# Mus musculus Synaptotagmin-like protein 1 (Sytl1) [Q99N80]

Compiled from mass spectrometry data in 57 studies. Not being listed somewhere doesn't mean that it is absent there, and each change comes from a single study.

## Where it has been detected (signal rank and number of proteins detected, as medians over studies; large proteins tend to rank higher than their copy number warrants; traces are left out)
• intestinal crypts: no. 1000 of 4100 (1 study)
• colon epithelium (Mus musculus with Citrobacter rodentium): no. 1500 of 6300 (1 study)
• bone marrow: no. 1800 of 7600 (2 studies, 1000 to 2500)
• paw skin: no. 1900 of 6900 (2 studies, 1800 to 1900)
• pancreas: no. 1900 of 7400 (2 studies, 1800 to 2100)
• γδT17 cells: no. 1800 of 6100 (1 study)
• saliva: no. 1200 of 2700 (1 study)
• Paneth cells (Mus musculus with Salmonella enterica): no. 1700 of 4600 (1 study)
• Paneth cells: no. 1900 of 4600 (1 study)
• stomach: no. 2500 of 7700 (3 studies, 2000 to 2600)
• T-cell blasts: no. 1900 of 4100 (1 study)
• distal colon: no. 2300 of 6000 (1 study)
• blood basophils: no. 1800 of 3700 (1 study)
• blood myeloid cells: no. 2400 of 6000 (1 study)
• large intestine: no. 2900 of 7300 (1 study)
• submandibular gland: no. 2100 of 3900 (1 study)
• sublingual gland: no. 2200 of 3900 (1 study)
• Th17 cells: no. 2800 of 6000 (1 study)
• Hoxb8-derived neutrophils: no. 2300 of 3900 (1 study)
• colon epithelial cells: no. 3200 of 6800 (3 studies, 2800 to 3500)
• pancreatic islets: no. 3300 of 7200 (4 studies, 2400 to 4100)
• induced regulatory T cells: no. 2400 of 3800 (1 study)
• colon: no. 3300 of 6800 (2 studies, 2100 to 4400)
• intestinal epithelial cells: no. 3400 of 7300 (1 study)
• lung neutrophils: no. 2500 of 3800 (1 study)
• bone marrow neutrophils: no. 2700 of 4200 (1 study)
• proximal colon: no. 3200 of 5900 (1 study)
• CD8+ T cells: no. 3400 of 6600 (5 studies, 2900 to 4900)
• Th2 cells: no. 3600 of 7100 (1 study)
• T cells: no. 3600 of 6800 (2 studies, 3300 to 4000)
• gastric epithelial cells: no. 3000 of 4400 (1 study)
• small intestine: no. 3800 of 6900 (1 study)
• CD4+ T cells: no. 4000 of 7100 (3 studies, 4000 to 4800)
• podocytes: no. 4400 of 7400 (1 study)
• thymus: no. 4800 of 8000 (1 study)
• cytotoxic T cells: no. 4400 of 6800 (3 studies, 4300 to 4500)

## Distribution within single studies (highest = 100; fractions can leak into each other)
• stomach 100, bone marrow 71, large intestine 62
• paw skin 100

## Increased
• Usp30 knockout vs wild type, IL-2 maintained [in vitro activated cytotoxic T lymphocytes from mouse, maintained in IL-2]: 1.8x (n=4)
• Usp30 knockout vs wild type, both restimulated with anti-CD3 for 4.5 h [in vitro activated cytotoxic T lymphocytes from mouse, maintained in IL-2]: 1.7x (n=4)
• Usp30 knockout vs wild type, both restimulated with anti-CD3 for 4.5 h plus cycloheximide [in vitro activated cytotoxic T lymphocytes from mouse, maintained in IL-2]: 1.7x (n=4)

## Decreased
• Compound 27 Elovl1 inhibitor (5 days) vs vehicle [cytoplasmic fraction of bone marrow cells from INR leukemic mice co-cultured with bone marrow endothelial cells]: 2.1x (n=3)
• Compound 27 Elovl1 inhibitor (7 days) vs vehicle [membrane fraction of bone marrow cells from INR leukemic mice co-cultured with bone marrow endothelial cells]: 7.2x (n=3)
• CD3/CD28 activation for 24 h vs non-stimulated, empty vector [primary CD4+ T cells from mice transduced with an empty vector]: 2x (n=4)
• CD3/CD28 activation for 48 h vs non-stimulated, empty vector [primary CD4+ T cells from mice transduced with an empty vector]: 1.6x (n=4)
• Dot1l knockout vs wild type [mouse CD8 T cells activated and expanded in culture for 8 days]: 1.5x (n=4)
• wild-type C. rodentium-attached cells (6 dpi) vs uninfected [EpCAM+ colonic epithelial cells sorted from distal colon of C57BL/6 mice]: 1.6x (n=3)
• CRM12 C. rodentium-attached cells (6 dpi) vs uninfected [EpCAM+ colonic epithelial cells sorted from distal colon of C57BL/6 mice]: 1.5x (n=3)
• wild-type Citrobacter rodentium infection vs uninfected [intestinal epithelial cells isolated from the colon of mice]: 1.5x (n=2)
• 450 mOsm/l medium vs 350 mOsm/l control, both at 37 °C [quiescent primary lung fibroblasts from mice, grown to confluence in culture]: 2.5x (n=2)
• IL-1β and IL-23 (psoriatic) vs IL-7 alone (homeostatic) [in vitro-expanded IL-17-producing γδ T cells from mouse lymph nodes]: 1.6x (n=12)

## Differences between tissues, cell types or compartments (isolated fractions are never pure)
• exosomes vs parental cell lysate [Mus musculus T-cell blasts]: 4.9x lower (n=3)

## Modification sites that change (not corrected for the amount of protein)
• S120 phosphorylation (Q99N80): quizartinib (24 h) vs untreated [mouse Ba/F3 cells expressing FLT3-ITD with the insertion in the juxtamembrane domain]: 2x higher (n=4)
• S120 phosphorylation (Q99N80): 450 mOsm/l medium vs 350 mOsm/l control, both at 37 °C [quiescent primary lung fibroblasts from mice, grown to confluence in culture]: 1.6x lower (n=2)
• S120 phosphorylation (Q99N80): p38a deletion (4-hydroxytamoxifen) vs ethanol vehicle [mouse mammary tumour cells with a conditional p38a (Mapk14) allele, SILAC-labelled cultures, phosphopeptide-enriched]: 1.8x higher (n=7)
• S397 phosphorylation (Q99N80): JAK2 V617F vs wild-type JAK2, both untreated [mouse Ba/F3 pro-B cells expressing JAK2]: quantified only in WT untreated (n=4)
• S397 phosphorylation (Q99N80): quizartinib (1.5 h) vs untreated [mouse Ba/F3 cells expressing FLT3-ITD with the insertion in the juxtamembrane domain]: 2.1x higher (n=4)
• S397 phosphorylation (Q99N80): quizartinib (24 h) vs untreated [mouse Ba/F3 cells expressing FLT3-ITD with the insertion in the juxtamembrane domain]: 1.8x higher (n=4)
• S397 phosphorylation (Q99N80): 450 mOsm/l medium vs 350 mOsm/l control, both at 37 °C [quiescent primary lung fibroblasts from mice, grown to confluence in culture]: 1.8x lower (n=2)
• S475 phosphorylation (Q99N80): 450 mOsm/l medium vs 350 mOsm/l control, both at 37 °C [quiescent primary lung fibroblasts from mice, grown to confluence in culture]: 1.7x lower (n=2)